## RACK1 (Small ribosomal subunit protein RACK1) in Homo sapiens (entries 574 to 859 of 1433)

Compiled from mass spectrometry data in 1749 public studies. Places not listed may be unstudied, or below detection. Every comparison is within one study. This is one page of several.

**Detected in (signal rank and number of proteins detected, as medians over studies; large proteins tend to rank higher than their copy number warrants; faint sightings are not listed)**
* ovary	#230 of 3600 (2 studies, 190 to 270)
* nasal epithelium ALI culture (Homo sapiens with Severe acute respiratory syndrome coronavirus 2)	#250 of 4300 (1 study)
* Huh7 cells (Homo sapiens with SARS coronavirus)	#310 of 6500 (1 study)
* iPSC-derived neuronal cells	#340 of 7600 (1 study)
* cartilage chondrocytes	#220 of 3100 (1 study)
* lung tumor	#270 of 4700 (5 studies, 120 to 360)
* WM-266-4 cells	#190 of 2500 (1 study)
* colon mucosa	#240 of 3700 (4 studies, 200 to 310)
* chorionic villi	#130 of 1100 (2 studies, 99 to 170)
* esophagus	#210 of 2800 (6 studies, 63 to 380)
* distal colon	#160 of 1600 (1 study)
* Hs 578T cells	#300 of 5600 (2 studies, 270 to 320)
* intestinal organoid monolayers (Homo sapiens with microbial community)	#310 of 6300 (1 study)
* iPSC-derived astrocytes	#330 of 6800 (4 studies, 120 to 830)
* pancreatic stroma	#180 of 2000 (1 study)
* ascending colon	#190 of 2300 (1 study)
* epidermal keratinocytes	#220 of 2900 (3 studies, 130 to 500)
* epidermis	#170 of 1900 (5 studies, 110 to 190)
* SNU-423 cells	#320 of 6600 (1 study)
* low-grade serous ovarian carcinoma cell lines	#300 of 5500 (1 study)
* SiHa cells (Homo sapiens with Human papillomavirus type 16)	#250 of 3900 (1 study)
* endothelial cells	#210 of 2700 (2 studies, 91 to 320)
* UPMM2 cells	#220 of 3000 (1 study)
* HCC38 cells	#120 of 960 (1 study)
* SW480 and SW620 cells	#250 of 3700 (1 study)
* giant cell tumor of bone cells	#340 of 7000 (1 study)
* pelvis bone marrow	#300 of 5500 (1 study)
* kidney tubules	#290 of 5000 (1 study)
* SUIT-2.028 cells	#170 of 1700 (1 study)
* gastric tumor tissue immune cells	#170 of 1600 (1 study)
* coronary artery smooth muscle cells	#250 of 3600 (2 studies, 230 to 270)
* stratum corneum	#250 of 3500 (1 study)
* air-liquid interface bronchial epithelial cultures (Homo sapiens with Rhinovirus C)	#180 of 1900 (1 study)
* TEX cells	#340 of 6800 (1 study)
* monocytes	#220 of 2900 (4 studies, 160 to 1100)
* HGEK-16 gingival keratinocytes	#230 of 3100 (1 study)
* HGEK-16 gingival keratinocytes (Homo sapiens with Aggregatibacter aphrophilus with Aggregatibacter actinomycetemcomitans)	#240 of 3300 (1 study)
* WI-38 cells	#210 of 2500 (1 study)
* granulosa cells	#270 of 4000 (4 studies, 120 to 390)
* HK-2 cells (Homo sapiens with Severe acute respiratory syndrome coronavirus 2)	#280 of 4300 (1 study)
* endometrial organoids	#140 of 1100 (1 study)
* naive pluripotent stem cells	#280 of 4300 (1 study)
* colon	#260 of 3500 (10 studies, middle half 210 to 320)
* RCC4 cells	#340 of 6300 (1 study)
* proximal colon	#170 of 1600 (1 study)
* fibroblastic foci	#190 of 2000 (2 studies, 180 to 210)
* bone marrow mesenchymal stem cells	#280 of 4000 (3 studies, 180 to 300)
* mature scar	#170 of 1400 (1 study)
* myotubes	#220 of 2500 (3 studies)
* skin tumor	#260 of 3500 (2 studies, 230 to 290)
* paraganglioma	#260 of 3500 (1 study)
* thoracic aorta	#370 of 6800 (1 study)
* adrenal gland	#350 of 6300 (3 studies, 110 to 470)
* UPMD2 cells	#250 of 3200 (1 study)
* OCI-Ly1 cells	#400 of 7900 (1 study)
* bone marrow	#280 of 3800 (2 studies, 160 to 400)
* cardiac microtissue	#260 of 3300 (1 study)
* hepatocyte-like cells	#260 of 3300 (1 study)
* testicular peritubular cells	#230 of 2600 (2 studies, 210 to 240)
* bone marrow stromal cells	#240 of 2800 (2 studies, 79 to 400)
* OSU-CLL cells	#130 of 840 (1 study)
* retinal pigment epithelium	#380 of 7100 (1 study)
* thyroid gland	#290 of 4000 (3 studies, 190 to 440)
* bone marrow plasma cells	#320 of 4900 (2 studies, 110 to 530)
* HEK293T cells (Homo sapiens with Severe acute respiratory syndrome coronavirus 2)	#330 of 5200 (1 study)
* osteosarcoma cells	#390 of 7100 (1 study)
* HFFF-TERT fibroblasts (Homo sapiens with Human betaherpesvirus 5)	#380 of 7000 (2 studies, 370 to 400)
* liver	#310 of 4700 (21 studies, middle half 290 to 430)
* foreskin fibroblasts	#250 of 3000 (3 studies, 130 to 340)
* articular chondrocytes	#290 of 4000 (2 studies, 280 to 300)
* gastric tumor tissue	#180 of 1500 (1 study)
* HFFF2 cells	#390 of 6700 (1 study)
* SET-2 cells	#370 of 5900 (1 study)
* BEAS-2B cells	#240 of 2500 (3 studies, 120 to 270)
* K029A cells	#390 of 6600 (1 study)
* dermal microvascular endothelial cells	#400 of 6700 (2 studies, 290 to 500)
* LGG275 astrocytoma cells	#350 of 5300 (1 study)
* urinary bladder	#270 of 3100 (2 studies, 190 to 350)
* cortical organoids	#340 of 4800 (5 studies, 140 to 630)
* BJ fibroblasts	#240 of 2500 (1 study)
* liver spheroids	#300 of 3700 (2 studies, 200 to 400)
* internal thoracic artery endothelial cells	#270 of 3000 (1 study)
* esophageal epithelium	#250 of 2500 (1 study)
* monocyte-derived dendritic cells	#230 of 2100 (1 study)
* epithelial cells	#260 of 2900 (1 study)
* intestinal organoids	#170 of 1200 (2 studies, 100 to 240)
* menstrual blood-derived mesenchymal stem cells	#180 of 1300 (1 study)
* ocular surface	#200 of 1600 (1 study)
* frontal lobe	#270 of 3000 (1 study)
* circulating osteoprogenitor cells	#270 of 2900 (1 study)
* myospheres	#250 of 2500 (1 study)
* gingiva	#190 of 1400 (1 study)
* alveoli	#190 of 1400 (1 study)
* MCF7-TR cells	#280 of 3100 (1 study)
* Ishikawa cells	#370 of 5400 (2 studies, 140 to 610)
* BT40 cells	#350 of 4600 (1 study)
* HGEK-16 gingival keratinocytes (Homo sapiens with Aggregatibacter aphrophilus)	#290 of 3300 (1 study)
* intestinal epithelial cell monolayers	#380 of 5500 (1 study)
* lymph node	#230 of 2000 (1 study)
* HBLAK cells	#260 of 2400 (1 study)
* MRC-5 cells (Homo sapiens with Simian adenovirus Y25 with Severe acute respiratory syndrome coronavirus 2)	#400 of 5900 (1 study)
* 3D bone model	#300 of 3300 (1 study)
* anterior lens capsule	#390 of 5500 (1 study)
* MSTO-211H spheroids	#100 of 360 (1 study)
* CuFi-5 cells	#320 of 3700 (1 study)
* dermal interstitial fluid	#190 of 1300 (1 study)
* HepaRG cells	#250 of 2200 (3 studies, 190 to 370)
* lung alveoli	#220 of 1700 (1 study)
* neuroblastoma cells	#210 of 1600 (3 studies, 100 to 240)
* midbrain organoids	#350 of 4400 (2 studies, 240 to 470)
* endometrial stromal cells	#190 of 1300 (1 study)
* differentiated SH-SY5Y cells	#200 of 1300 (1 study)
* fibroblasts (Homo sapiens with Murine respirovirus)	#470 of 7300 (1 study)
* SGBS preadipocytes	#280 of 2600 (1 study)
* pancreatic tumor stroma	#240 of 1900 (1 study)
* SaOS-2 cells	#460 of 7000 (1 study)
* pancreatic stellate cells	#280 of 2600 (2 studies, 86 to 480)
* SNU-475 cells	#180 of 1000 (1 study)
* reticulocytes	#190 of 1200 (1 study)
* ABC-1 cells	#320 of 3300 (1 study)
* cancer cell lines	#460 of 6900 (2 studies, 120 to 810)
* osteoblasts	#470 of 7100 (1 study)
* intervertebral disc (Homo sapiens with Mycobacterium tuberculosis)	#210 of 1400 (1 study)
* tonsil	#340 of 3600 (2 studies, 230 to 450)
* gingival epithelial cells	#190 of 1100 (1 study)
* kidney cortex	#320 of 3100 (3 studies, 18 to 790)
* articular cartilage	#360 of 3800 (2 studies, 140 to 570)
* primary hepatocytes	#400 of 4900 (3 studies, 300 to 440)
* bile duct	#300 of 2800 (2 studies, 290 to 310)
* ileum	#340 of 3500 (1 study)
* nasal mucosa	#290 of 2400 (2 studies, 200 to 380)
* peripheral blood mononuclear cells	#450 of 5900 (5 studies, 160 to 1000)
* skull bone marrow	#390 of 4300 (1 study)
* MD55A3 cells	#520 of 7700 (1 study)
* HMC3 cells	#530 of 8100 (2 studies, 220 to 840)
* skin	#250 of 1800 (15 studies, middle half 210 to 310)
* placental villi (Homo sapiens with Zika virus)	#340 of 3200 (1 study)
* pluripotent stem cell-derived neurons	#380 of 4100 (1 study)
* tubulointerstitium	#220 of 1300 (1 study)
* breast	#300 of 2300 (6 studies, 210 to 400)
* HGEK-16 gingival keratinocytes (Homo sapiens with Aggregatibacter actinomycetemcomitans)	#360 of 3300 (1 study)
* iPSC-derived retinal pigment epithelium	#540 of 7600 (1 study)
* prostate	#320 of 2500 (3 studies, 220 to 360)
* differentiated neurons	#360 of 3200 (1 study)
* terminal ileum	#250 of 1500 (1 study)
* pleura	#470 of 5500 (1 study)
* lung	#360 of 3200 (10 studies, middle half 220 to 420)
* adipocytes	#390 of 3700 (2 studies, 300 to 490)
* iPSC-derived cortical neurons	#480 of 5500 (2 studies, 250 to 710)
* pancreatic cancer cells	#520 of 6300 (3 studies, 31 to 550)
* hepatocytes	#390 of 3500 (7 studies, 310 to 600)
* KMS-34 cells	#450 of 4700 (1 study)
* NCM460 cells	#240 of 1300 (1 study)
* glioblastoma stem cells	#360 of 2900 (2 studies, 120 to 590)
* 3D intestinal model	#220 of 1100 (1 study)
* BeWo b30 cells	#420 of 4000 (1 study)
* CHME3 cells	#410 of 3800 (1 study)
* cartilage	#170 of 620 (1 study)
* gastric tumor stroma	#260 of 1500 (1 study)
* skin mast cells	#360 of 2900 (1 study)
* H1975 cells	#370 of 3000 (1 study)
* JJN-3 cells	#620 of 8400 (1 study)
* placental villi	#390 of 3200 (1 study)
* synovial membrane	#580 of 7000 (1 study)
* ACH-3P cells	#350 of 2600 (1 study)
* intrahepatic cholangiocarcinoma cell lines	#360 of 2700 (1 study)
* oral squamous cell carcinoma	#470 of 4600 (1 study)
* tear fluid and conjunctival cells	#230 of 1100 (1 study)
* carotid atherosclerotic plaque	#390 of 3000 (2 studies, 310 to 470)
* decidua	#310 of 1900 (1 study)
* thyroid	#320 of 1900 (3 studies, 270 to 330)
* hepatocyte spheroids	#400 of 3200 (3 studies, 330 to 470)
* adipose tissue mast cells	#390 of 3000 (1 study)
* liver microtissues	#260 of 1300 (1 study)
* olfactory bulb	#400 of 3000 (2 studies, 390 to 410)
* EBC-1 cells	#510 of 5000 (2 studies, 380 to 650)
* sperm	#420 of 3300 (8 studies, middle half 350 to 600)
* brown adipocytes	#400 of 3100 (1 study)
* tumor interstitial fluid	#270 of 1400 (2 studies, 160 to 380)
* dental pulp	#220 of 870 (1 study)
* lung fibroblasts on scaffold	#150 of 390 (1 study)
* tumor	#590 of 6200 (1 study)
* HFF cells infected with parasites (Toxoplasma gondii with Homo sapiens)	#480 of 4000 (1 study)
* placenta	#300 of 1600 (3 studies, 54 to 410)
* NCI-H929 cells	#710 of 8500 (1 study)
* high-grade glioma	#450 of 3500 (2 studies, 350 to 560)
* Purkinje cells	#450 of 3400 (1 study)
* cerebellar white matter	#230 of 890 (1 study)
* renal proximal tubular epithelial cells	#680 of 7500 (1 study)
* germinal vesicle oocytes	#600 of 6000 (1 study)
* 3D intestinal model (Homo sapiens with Entamoeba histolytica)	#270 of 1200 (1 study)
* synovial fibroblasts	#370 of 2200 (3 studies, 120 to 1500)
* renal proximal tubular epithelial cells (Homo sapiens with BK polyomavirus)	#680 of 7500 (1 study)
* lung airway cells	#310 of 1500 (1 study)
* diffuse intrinsic pontine glioma cells	#410 of 2600 (1 study)
* glomerulus	#330 of 1600 (6 studies, 170 to 440)
* duodenum	#300 of 1300 (2 studies, 270 to 320)
* adrenal medulla	#400 of 2400 (1 study)
* oocytes	#360 of 1900 (1 study)
* melanoma tumor	#430 of 2700 (1 study)
* anus	#420 of 2600 (1 study)
* iPSC-derived cardioids	#570 of 4600 (1 study)
* amnion	#390 of 2100 (1 study)
* RPMI-8226 cells	#590 of 4900 (3 studies, 95 to 670)
* medial ganglionic eminence	#230 of 760 (1 study)
* medulla-derived Silk-Ovarioids	#200 of 580 (1 study)
* bone marrow stromal stem cells	#520 of 3700 (1 study)
* stem cell-derived islets	#580 of 4700 (1 study)
* mammary gland	#270 of 950 (1 study)
* striatum	#250 of 840 (1 study)
* colon submucosa/wall	#480 of 3000 (1 study)
* MDA-MB-435 cells	#390 of 2000 (1 study)
* HCT-15 cells	#670 of 5900 (2 studies, 93 to 1300)
* urothelial cells (Homo sapiens with BK polyomavirus)	#760 of 7500 (1 study)
* bile	#400 of 2000 (2 studies, 330 to 470)
* HEK293T cells (Homo sapiens with Human immunodeficiency virus 2)	#250 of 810 (1 study)
* PEO1 cells	#700 of 6300 (1 study)
* dermis	#430 of 2300 (3 studies, 280 to 500)
* brainstem	#570 of 4000 (1 study)
* meningioma	#360 of 1600 (2 studies, 290 to 430)
* uterine fluid	#440 of 2400 (1 study)
* dorsal subventricular zone	#250 of 770 (1 study)
* appendix	#410 of 2000 (1 study)
* urothelial cells	#790 of 7500 (1 study)
* myocardium	#490 of 2800 (1 study)
* cerebral cortex	#620 of 4600 (6 studies, 200 to 1200)
* lens	#270 of 880 (2 studies, 240 to 310)
* B cells	#500 of 2900 (3 studies, 120 to 1400)
* kidney	#490 of 2700 (10 studies, middle half 390 to 610)
* pancreatic ductal adenocarcinoma cells	#360 of 1400 (1 study)
* proximal tubular epithelial cells	#750 of 6400 (1 study)
* 2-cell embryo	#740 of 6100 (1 study)
* embryoid bodies	#810 of 7200 (1 study)
* trigeminal ganglion	#460 of 2300 (1 study)
* epiretinal membrane	#320 of 1200 (1 study)
* upper respiratory tract swabs (Homo sapiens with Severe acute respiratory syndrome coronavirus 2)	#340 of 1200 (1 study)
* cortex-derived Silk-Ovarioids	#230 of 580 (1 study)
* lateral ganglionic eminence	#270 of 770 (1 study)
* mammary epithelial and breast cancer cell lines	#640 of 4300 (1 study)
* meninges	#520 of 2800 (2 studies, 340 to 690)
* oral squamous cell carcinoma tissue	#410 of 1700 (1 study)
* femoral artery	#610 of 3600 (1 study)
* brain	#680 of 4500 (4 studies, 550 to 820)
* heart	#530 of 2800 (5 studies, 440 to 1100)
* tear fluid	#500 of 2400 (7 studies, 260 to 720)
* aortic valve	#630 of 3800 (1 study)
* sonicate fluid	#440 of 1900 (2 studies, 380 to 510)
* subplate	#300 of 830 (1 study)
* subcutaneous adipose tissue	#590 of 3100 (4 studies, 420 to 640)
* hair shaft	#220 of 440 (1 study)
* visceral adipose tissue	#510 of 2300 (3 studies, 360 to 580)
* abdominal aorta	#260 of 600 (1 study)
* left atrium	#780 of 5300 (1 study)
* cerebellum	#660 of 3700 (5 studies, 520 to 1100)
* left ventricle	#770 of 5000 (5 studies, 530 to 1800)
* urothelial tumor cells	#660 of 3700 (1 study)
* follicular fluid	#340 of 980 (1 study)
* WM989-A6-G3 cells	#190 of 280 (1 study)
* urothelial tumoroids	#690 of 3800 (1 study)
* intracellular in epithelial cells (Pseudomonas aeruginosa with Homo sapiens)	#730 of 4200 (1 study)
* glioblastoma tumor	#640 of 3100 (1 study)
* ileal surface epithelium	#370 of 1100 (1 study)
* infrarenal aorta	#560 of 2300 (1 study)
* sensorimotor cortex	#660 of 3200 (1 study)
* substantia nigra	#820 of 4800 (3 studies, 470 to 840)
* saliva (microbial community with Homo sapiens)	#400 of 1100 (1 study)
* retina	#750 of 4100 (2 studies, 620 to 890)
* spinal cord	#340 of 820 (1 study)
* peripheral nerve	#250 of 450 (1 study)
* CA1 region of hippocampus	#870 of 5300 (1 study)
* HCA2 fibroblasts	#540 of 2000 (1 study)
* interventricular septum	#900 of 5400 (1 study)
* vestibular schwannoma	#280 of 530 (1 study)
* glomeruli	#420 of 1200 (4 studies, 110 to 510)
* middle temporal gyrus	#700 of 3200 (1 study)
* skeletal muscle	#570 of 2100 (17 studies, middle half 510 to 660)
* mitral valve	#680 of 3000 (1 study)
* amniotic fluid cells	#590 of 2200 (2 studies, 140 to 1000)
* intestine	#610 of 2400 (2 studies, 11 to 1200)
* spleen	#730 of 3200 (1 study)
* vertebral bone	#240 of 360 (1 study)
* right atrial appendage	#820 of 3900 (1 study)
* prefrontal cortex	#940 of 5000 (2 studies, 840 to 1000)
* arterial media	#340 of 670 (1 study)
* entorhinal cortex	#940 of 4800 (1 study)
* skeletal muscle fibers	#630 of 2200 (7 studies, 480 to 1400)